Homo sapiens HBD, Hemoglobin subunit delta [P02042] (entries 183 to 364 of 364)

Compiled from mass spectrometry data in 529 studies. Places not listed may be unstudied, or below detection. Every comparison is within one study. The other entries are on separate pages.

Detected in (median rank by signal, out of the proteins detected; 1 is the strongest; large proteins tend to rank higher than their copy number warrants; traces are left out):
chorionic villus [rank 220 of 680 (1 study)]
ovarian carcinoma [rank 560 of 4400 (1 study)]
blood plasma (Homo sapiens with Severe acute respiratory syndrome coronavirus 2) [rank 140 of 290 (1 study)]
small airway [rank 440 of 2600 (1 study)]
stool microbiome (microbial community with Homo sapiens) [rank 230 of 720 (1 study)]
olfactory bulb [rank 460 of 2700 (1 study)]
gastric tumor stroma [rank 350 of 1500 (1 study)]
nasal mucosa [rank 440 of 2400 (2 studies, 64 to 810)]
ascending colon [rank 420 of 2300 (1 study)]
thoracic aorta [rank 740 of 6800 (1 study)]
blood serum [rank 190 of 400 (20 studies, middle half 140 to 230)]
right ventricle myocardium [rank 510 of 2600 (1 study)]
saliva [rank 280 of 810 (8 studies, middle half 76 to 510)]
bronchoalveolar lavage fluid (Homo sapiens with Severe acute respiratory syndrome coronavirus 2) [rank 270 of 720 (1 study)]
left atrial appendage [rank 480 of 2200 (1 study)]
premotor cortex [rank 620 of 3700 (1 study)]
craniopharyngioma [rank 620 of 3600 (1 study)]
decidua [rank 460 of 1900 (1 study)]
left ventricle [rank 780 of 5000 (3 studies, 220 to 820)]
left ventricle myocardium [rank 580 of 2700 (3 studies, 210 to 770)]
pancreatic tumor epithelium [rank 640 of 3200 (1 study)]
vitreous humor [rank 270 of 590 (2 studies, 270 to 280)]
heart left ventricle [rank 730 of 4000 (4 studies, 380 to 1000)]
terminal ileum [rank 460 of 1500 (1 study)]
melanoma tumor [rank 620 of 2700 (1 study)]
Purkinje cells [rank 720 of 3400 (1 study)]
distal colon [rank 520 of 1600 (1 study)]
interventricular septum [rank 1000 of 5400 (1 study)]
neural retina [rank 400 of 810 (1 study)]
aqueous humor [rank 390 of 740 (6 studies, 72 to 740)]
amniotic fluid [rank 600 of 1700 (2 studies, 570 to 630)]
prefrontal cortex [rank 600 of 1600 (3 studies, 98 to 2100)]
exocrine pancreas parenchyma [rank 760 of 2500 (1 study)]
proximal colon [rank 600 of 1600 (1 study)]
Ewing sarcoma xenograft tumors (Homo sapiens with Mus musculus) [rank 1200 of 5600 (1 study)]
iris [rank 820 of 2800 (1 study)]
colon goblet cells [rank 1300 of 6800 (1 study)]
tubulointerstitium [rank 620 of 1300 (1 study)]
platelets [rank 1000 of 3300 (6 studies, 91 to 1900)]
urine [rank 840 of 2200 (5 studies, 230 to 1300)]
breast lobules [rank 560 of 900 (1 study)]
small intestine epithelium [rank 580 of 890 (1 study)]
tumor [rank 1700 of 6200 (1 study)]
dentate gyrus [rank 1500 of 4900 (1 study)]
blood platelets [rank 1300 of 3200 (3 studies, 790 to 1700)]
testis [rank 1400 of 3900 (2 studies, 1400 to 1500)]
adipose tissue mast cells [rank 1400 of 3000 (1 study)]
chorionic villi [rank 1000 of 1500 (1 study)]
ocular surface [rank 1100 of 1600 (1 study)]
sputum [rank 1500 of 2600 (1 study)]
kidney cortex [rank 2000 of 4600 (2 studies, 1800 to 2200)]
pancreatic islets [rank 2400 of 5800 (2 studies, 2100 to 2700)]
ventricular zone [rank 1600 of 2600 (1 study)]
acute myeloid leukemia cells [rank 2100 of 4300 (1 study)]
peripheral blood mononuclear cells [rank 2600 of 5900 (2 studies, 2500 to 2700)]
peripheral blood leukocytes [rank 2300 of 4100 (1 study)]
exocrine pancreas [rank 3300 of 6700 (1 study)]
CD34+ hematopoietic stem/progenitor cells [rank 4300 of 7000 (1 study)]

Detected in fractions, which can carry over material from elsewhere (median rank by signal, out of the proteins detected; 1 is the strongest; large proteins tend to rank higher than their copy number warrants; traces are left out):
liver, RIPA-soluble fraction [rank 6 of 2200 (1 study)]
lung, soluble fraction [rank 8 of 2300 (1 study)]
blood, depleted of abundant proteins [rank 9 of 710 (1 study)]
red blood cells, membrane vesicles [rank 10 of 410 (1 study)]
retina, extracellular vesicles [rank 19 of 1300 (1 study)]
cerebral cortex, microvessels [rank 54 of 6100 (1 study)]
liver, RIPA-insoluble fraction [rank 36 of 1600 (1 study)]
musculoskeletal amyloidoma, Congo red-positive regions [rank 15 of 260 (1 study)]
red blood cells, membranes [rank 27 of 770 (2 studies, 12 to 42)]
bone marrow, extracellular vesicles [rank 40 of 950 (1 study)]
Brodmann area 39 cortex, sarkosyl-insoluble fraction [rank 49 of 1200 (1 study)]
hippocampus, extracellular vesicles [rank 46 of 870 (1 study)]
hemodialysis filter membrane eluate, eluate [rank 56 of 1000 (1 study)]
brain white matter, myelin [rank 140 of 4600 (1 study)]
prefrontal cortex, extracellular vesicles [rank 67 of 820 (1 study)]
breast adipose tissue, extracellular vesicles [rank 130 of 2300 (1 study)]
frontal cortex, aggregate-depleted supernatant [rank 110 of 1500 (1 study)]
blood plasma, extracellular vesicles [rank 89 of 740 (5 studies, 30 to 220)]
substantia nigra, neuromelanin granules [rank 140 of 1800 (1 study)]
liver, microsomes [rank 220 of 3800 (1 study)]
kidney machine perfusate, depleted of abundant proteins [rank 88 of 600 (1 study)]
aorta, whole extract [rank 130 of 1200 (1 study)]
middle frontal gyrus, membranes [rank 160 of 1700 (1 study)]
liver, low-speed pellet [rank 240 of 3600 (1 study)]
skin, cellular extract [rank 160 of 1500 (1 study)]
hippocampus, lysis buffer extract [rank 270 of 4300 (1 study)]
white matter, extracellular vesicles [rank 250 of 3500 (1 study)]
retina, lysis buffer extract [rank 290 of 4400 (1 study)]
leukocyte- and platelet-rich fibrin, culture medium [rank 130 of 900 (1 study)]
frontal cortex, high-speed pellet [rank 150 of 1100 (1 study)]
urine, extracellular vesicles [rank 220 of 2300 (2 studies, 53 to 390)]
aorta, anion exchange late peak [rank 160 of 1200 (1 study)]
subventricular zone, extracellular matrix [rank 130 of 700 (1 study)]
lung, insoluble fraction [rank 190 of 1400 (1 study)]
ascites, extracellular vesicles [rank 200 of 1500 (1 study)]
aorta, heparin cation exchange peak [rank 230 of 1900 (1 study)]
brain, total lysate [rank 180 of 1100 (1 study)]
saliva, extracellular vesicles [rank 160 of 900 (2 studies, 95 to 230)]
spinal cord, insoluble fraction [rank 150 of 690 (1 study)]
brain, extracellular matrix [rank 200 of 1200 (1 study)]
retina, RIPA buffer extract [rank 400 of 4600 (1 study)]
blood plasma, depleted of abundant proteins [rank 200 of 1100 (7 studies, 89 to 810)]
skeletal muscle, mitochondria-enriched fraction [rank 200 of 1100 (1 study)]
liver, mitochondria [rank 130 of 480 (1 study)]
aorta, anion exchange early peak [rank 210 of 1200 (1 study)]
adipocytes, extracellular vesicles [rank 190 of 920 (1 study)]
carotid atherosclerotic plaque, extracellular vesicles [rank 190 of 900 (1 study)]
bronchoalveolar lavage fluid, depleted of abundant proteins [rank 300 of 1700 (1 study)]
cerebrospinal fluid, depleted of abundant proteins [rank 210 of 750 (1 study)]
skin, amyloid fibril extract [rank 330 of 1900 (1 study)]
prefrontal cortex, large extracellular vesicles [rank 250 of 1100 (1 study)]
gastric mucus, mucus [rank 260 of 970 (1 study)]
aortic valve, extracellular vesicles [rank 270 of 900 (1 study)]
platelets, secretome [rank 480 of 1900 (1 study)]
neuroblastoma xenograft, plasma membrane [rank 790 of 4300 (1 study)]
hippocampus, RIPA buffer extract [rank 810 of 4200 (1 study)]
frontal cortex, sarkosyl-insoluble fraction [rank 620 of 2100 (1 study)]
cerebral cortex, synaptoneurosomes [rank 1100 of 5400 (1 study)]
metastatic melanoma tissue, extracellular vesicles [rank 1200 of 6000 (1 study)]
spinal cord, synaptoneurosomes [rank 1200 of 5500 (1 study)]
angular gyrus, sarkosyl-insoluble fraction [rank 1500 of 7500 (1 study)]

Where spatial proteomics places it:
endoplasmic reticulum [A549 cells]

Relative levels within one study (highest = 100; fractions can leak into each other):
white adipose tissue 100, stromal vascular fraction 56, adipocytes 4
fractions of blood plasma: whole 100, extracellular vesicles 95
red blood cells 100, reticulocytes 52, bone marrow reticulocytes 7
red blood cells 100, blood plasma 3, dermal interstitial fluid 1
fractions of aorta: whole extract 100, anion exchange late peak 50, anion exchange early peak 43

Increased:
7 days storage vs immediate processing, citrate tube [large extracellular vesicles isolated from blood plasma of healthy adults]: 15-fold (n=3)
end of surgery vs before surgery [serum of patients undergoing elective major surgery]: 7.3-fold (n=20)
complicated lesion vs atheromatous plaque [human carotid artery tissue]: 6.2-fold (n=5)
complicated lesion vs atheromatous plaque [human carotid artery tissue]: 11-fold (n=5)
0.01% blood spike-in vs no blood [cerebrospinal fluid from human donors]: 2.7-fold (n=4)
0.1% blood spike-in vs no blood [cerebrospinal fluid from human donors]: 19-fold (n=4)
1% blood spike-in vs no blood [cerebrospinal fluid from human donors]: 230-fold (n=4)
colorectal cancer vs no lesion [stool from people with a positive fecal immunochemical test]: 2.4-fold (n=46)
aneurysm tissue without thrombus vs control aorta [infrarenal abdominal aorta tissue from human adults]: 21-fold (n=5)
erythrocytes vs circulating reticulocytes [human erythrocytes isolated from peripheral blood vs human circulating reticulocytes isolated from peripheral blood]: 1.9-fold (n=4)
2 days after wounding vs 1 day after wounding [full-thickness skin biopsies from leg wounds of healthy older adults]: 3.7-fold (n=14)
7 days after wounding vs 1 day after wounding [full-thickness skin biopsies from leg wounds of healthy older adults]: 3.7-fold (n=14)
periprosthetic joint infection vs non-infectious arthroplasty failure [sonicate fluid from arthroplasty components removed at revision surgery from people]: 1.8-fold (n=24)
postoperative leakage vs no leakage, day 1 after surgery [postoperative abdominal drain fluid from patients after pancreatic surgery]: 2-fold (n=14)
postoperative leakage vs no leakage, day 3 after surgery [postoperative abdominal drain fluid from patients after pancreatic surgery]: 2.9-fold (n=14)
CKD stage 3 vs healthy controls [urine of adult people]: 15-fold (n=6)
CKD stage 5 vs healthy controls [urine of adult people]: 94-fold (n=6)
reconditioning with whole blood vs decellularized [tissue-engineered human veins]: 5.7-fold (n=15)

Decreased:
adrenocortical tumour vs normal adrenal tissue [adrenal gland tissue from children]: 3.4-fold (n=32)
MIS-C acute stage vs febrile viral infection [blood plasma of children]: 1.8-fold (n=16)
3 months after liposomal amphotericin B treatment vs active disease before treatment [plasma-derived extracellular vesicles from patients with visceral leishmaniasis]: 2.4-fold (n=3, technical repeats)
bone marrow (immature) reticulocytes vs circulating reticulocytes [human bone marrow reticulocytes vs human circulating reticulocytes isolated from peripheral blood]: 8.1-fold (n=4)
triple-negative breast tumor vs matched adjacent non-tumor tissue [surgically resected breast tissue from patients with triple-negative breast cancer]: 3-fold (n=9)
development group (neonates and infants) vs children and adults [brain microvessels isolated from post-mortem human cortex]: 2.4-fold (n=10)
48 h after BCR stimulation vs before stimulation [primary chronic lymphocytic leukemia B cells from peripheral blood of patients, cultured ex vivo]: 2.3-fold (n=6)
primary colorectal cancer tumour vs normal colon tissue [formalin-fixed paraffin-embedded tissue from colorectal cancer patients]: 1.8-fold (n=16)
colorectal cancer tumor vs adjacent normal tissue [colon tissue from colorectal cancer patients]: 1.5-fold (n=45)
colorectal cancer vs adenoma [colorectal carcinoma tissue vs colorectal adenoma tissue]: 1.5-fold (n=30)
colorectal adenocarcinoma vs matched benign colonic mucosa [colorectal adenocarcinoma tissue of colorectal cancer patients vs colonic mucosa of colorectal cancer patients]: 2-fold (n=15)
neoplastic parenchyma vs histologically healthy acinar parenchyma [microdissected parenchymal regions of pancreas from pancreatic ductal adenocarcinoma patients]: 3.2-fold (n=9)
T-cell-mediated rejection vs stable graft function control [formalin-fixed paraffin-embedded kidney transplant biopsies from patients]: 3.2-fold (n=5, technical repeats)
polyomavirus BK nephropathy vs stable graft function control [formalin-fixed paraffin-embedded kidney transplant biopsies from patients]: 4.8-fold (n=5, technical repeats)
hepatocellular carcinoma tumor vs adjacent non-tumor tissue [liver tissue from patients with hepatocellular carcinoma]: 3-fold (n=124)
hepatocellular carcinoma tumor vs matched adjacent non-tumor tissue [liver tissue of hepatocellular carcinoma patients]: 2.3-fold (n=8)
severe alcohol-related hepatitis vs healthy liver [RIPA-soluble protein fraction of human liver tissue]: 4.6-fold (n=11)
severe alcohol-related hepatitis vs healthy liver [RIPA-insoluble protein fraction of human liver tissue]: 2.4-fold (n=11)
severe alcohol-related hepatitis vs alcohol-related cirrhosis [RIPA-insoluble protein fraction of human liver tissue]: 2.4-fold (n=11)
lung adenocarcinoma vs matched adjacent normal lung [surgically resected lung tissue from lung adenocarcinoma patients]: 5.1-fold (n=22)
blood frozen at -80 °C for 21 days vs fresh, extruded vesicles [erythrocyte membrane vesicles extruded from ghosts of human donor erythrocytes]: 2.5-fold (n=3)
1 month after non-surgical periodontal treatment vs before treatment [saliva of adults with stage III grade C periodontitis]: 8.4-fold (n=10)
6 months after non-surgical periodontal treatment vs before treatment [saliva of adults with stage III grade C periodontitis]: 5.3-fold (n=10)
lesional vs normally looking skin of psoriasis patients [skin biopsies of human volunteers and psoriasis patients]: 2.3-fold (n=5)
primary ciliary dyskinesia vs cystic fibrosis before therapy [sputum of adults and adolescents]: 1.9-fold (n=29)
osteoblastic vs osteolytic prostate cancer bone metastasis [decalcified lumbar vertebral cancellous bone from human cadavers]: 1.8-fold (n=14)

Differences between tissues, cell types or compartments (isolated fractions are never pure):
primary adipocytes vs stromal vascular fraction [Homo sapiens]: 14-fold lower (n=7)
anion exchange late peak vs protein extract [guanidine-HCl extracts of thoracic aortic aneurysm tissue from patients]: 2-fold lower (n=3)
anion exchange early peak vs protein extract [guanidine-HCl extracts of thoracic aortic aneurysm tissue from patients]: 2.3-fold lower (n=3)
immune-enriched vs tumor-enriched cellular neighborhood [archival FFPE triple-negative breast cancer tissue, laser-microdissected cellular neighborhoods]: 12-fold higher (n=4)
artery vs adjacent parenchyma, non-demented control [Homo sapiens]: 57-fold higher (n=4)
isolated cerebral vessels vs bulk cortical tissue [cortical brain tissue of healthy adult humans]: 4.2-fold lower (n=4)
fibroblastic foci vs IPF alveoli [laser-capture microdissected formalin-fixed lung tissue from humans]: 3.2-fold lower (n=12)
tumor cell regions vs cancer-associated fibroblast regions [Homo sapiens]: 3.2-fold lower (n=3)
stroma vs tumor epithelium [Homo sapiens]: 2.1-fold higher (n=15)
red blood cells vs dermal interstitial fluid [Homo sapiens]: 53-fold higher (n=5)
skull vs pelvis [Homo sapiens]: 1.5-fold higher (n=15)
tumor cell compartment vs stroma compartment, primary tumor [Homo sapiens]: 6.9-fold lower (n=12)
visceral vs subcutaneous adipose tissue [Homo sapiens]: 3.4-fold lower (n=32)